# Lap4 protein (APZ42_023820), Daphnia magna

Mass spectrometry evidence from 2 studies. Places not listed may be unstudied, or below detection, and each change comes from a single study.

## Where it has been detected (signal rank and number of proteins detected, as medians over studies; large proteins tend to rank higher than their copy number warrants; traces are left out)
• gut [rank 1500 of 5000 (1 study)]
• whole organism [rank 1100 of 2300 (1 study)]
• whole body [rank 2200 of 4400 (1 study)]